# Sus scrofa ERH (Enhancer of rudimentary homolog)

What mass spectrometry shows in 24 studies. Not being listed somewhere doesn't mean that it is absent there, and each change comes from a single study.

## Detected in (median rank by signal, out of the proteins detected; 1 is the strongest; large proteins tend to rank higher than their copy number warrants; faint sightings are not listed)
• longissimus dorsi muscle [no. 190 of 5100 (1 study)]
• pancreatic ductal organoids [no. 330 of 8300 (1 study)]
• peripheral blood mononuclear cells [no. 220 of 2800 (1 study)]
• proximal colon [no. 320 of 3500 (1 study)]
• distal colon [no. 320 of 3200 (1 study)]
• airway leukocytes [no. 290 of 2400 (1 study)]
• ileum [no. 430 of 3300 (1 study)]
• glomerulus [no. 340 of 1400 (1 study)]
• liver [no. 880 of 5600 (1 study)]
• endometrium [no. 900 of 5100 (1 study)]
• stomach pylorus [no. 720 of 3000 (1 study)]
• lung lower lobe [no. 780 of 3200 (1 study)]
• granulosa cells [no. 850 of 3700 (2 studies, 460 to 1200)]
• breast [no. 670 of 2200 (1 study)]
• lung upper lobe [no. 830 of 2900 (1 study)]
• skeletal muscle [no. 430 of 780 (1 study)]
• stomach fundus [no. 780 of 2400 (1 study)]
• duodenum [no. 960 of 3500 (1 study)]
• heart left ventricle [no. 970 of 2400 (2 studies, 880 to 1100)]
• pancreas [no. 1600 of 6500 (2 studies, 1000 to 2200)]
• right ventricle [no. 1500 of 5000 (1 study)]
• lung [no. 1400 of 4200 (2 studies, 430 to 2400)]
• right atrium [no. 1700 of 5200 (1 study)]
• left atrium [no. 1700 of 5200 (1 study)]
• left ventricle [no. 1900 of 5000 (1 study)]
• skeletal muscle [no. 1600 of 3000 (1 study)]
• cerebral cortex [no. 2000 of 4600 (1 study)]
• IPEC-J2 cells (Sus scrofa with Salmonella enterica) [no. 1400 of 2100 (1 study)]
• caudate nucleus [no. 2600 of 5100 (1 study)]
• anterior pituitary cells [no. 3000 of 6400 (1 study)]

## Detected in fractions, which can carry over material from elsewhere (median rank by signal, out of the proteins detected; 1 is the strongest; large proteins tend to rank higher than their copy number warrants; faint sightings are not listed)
• stomach, decellularized extracellular matrix [no. 61 of 660 (1 study)]
• small intestine, extracellular matrix [no. 160 of 700 (1 study)]

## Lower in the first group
• longissimus dorsi muscle of large-body Lijiang pigs; 6 months vs 0 months old, large-body Lijiang pigs: 2.7-fold (n=3)
• longissimus dorsi muscle of small-body Lijiang pigs; 6 months vs 0 months old, small-body Lijiang pigs: 2.6-fold (n=3)

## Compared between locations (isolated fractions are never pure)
• gastrointestinal mucus of adult pig; jejunum vs proximal colon: 1.6-fold higher (n=3)